Staphylococcus aureus sarZ HTH-type transcriptional regulator SarZ

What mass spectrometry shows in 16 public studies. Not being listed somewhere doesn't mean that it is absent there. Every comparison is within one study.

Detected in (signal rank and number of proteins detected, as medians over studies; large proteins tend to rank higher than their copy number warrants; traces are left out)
cultured cells: no. 660 of 1500 (14 studies, middle half 520 to 800)

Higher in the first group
Staphylococcus aureus USA300 JE2 strains grown in Mueller-Hinton broth | monensin-resistant mutant 2 vs susceptible parent strain | 1.6-fold (n=2)
Staphylococcus aureus USA300 JE2 strains grown in Mueller-Hinton broth | monensin-resistant mutant 4 vs susceptible parent strain | 1.5-fold (n=2)
Staphylococcus aureus USA300 JE2 cultures in BHI broth | cefazolin (16 µg/mL) vs untreated | 1.6-fold (n=3)
Staphylococcus aureus JE2 (MRSA) cultures grown on agar | growth in milk vs growth on bovine serum | 4.8-fold (n=5)

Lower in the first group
Staphylococcus aureus NCTC 8325 cultures in exponential growth phase | 3.13 µM I16 vs DMSO, exponential phase | 2.7-fold (n=3)
Staphylococcus aureus NCTC 8325 cultures in stationary growth phase | 3.13 µM I16 vs DMSO, stationary phase | 2.6-fold (n=3)
Staphylococcus aureus USA300 Lac (JE2) cells | 6 µM L15 (5 h) vs DMSO | 1.9-fold (n=4)
Staphylococcus aureus JE2 (MRSA) cultures grown on agar | growth on bovine serum vs growth on BHI | 5.3-fold (n=5)